Title: Band 7 domain-containing protein (LOC100306559), Glycine max [I1LWI3]

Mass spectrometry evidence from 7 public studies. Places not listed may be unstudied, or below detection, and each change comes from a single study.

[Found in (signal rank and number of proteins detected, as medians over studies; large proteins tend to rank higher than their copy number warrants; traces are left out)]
leaf; no. 520 of 1900 (3 studies, 320 to 660)
alternative protein food; no. 810 of 4300 (1 study)
leaf (Glycine max with Tetranychus urticae); no. 510 of 840 (1 study)
radicle; no. 1100 of 3100 (1 study)
tofu; no. 870 of 1300 (1 study)
root; no. 2600 of 5500 (1 study)

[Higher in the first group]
roots including hypocotyl of 4-day-old soybean seedlings, cultivar Enrei; flooding (2 days) vs non-flooded, in wild type: 2.7x (n=3)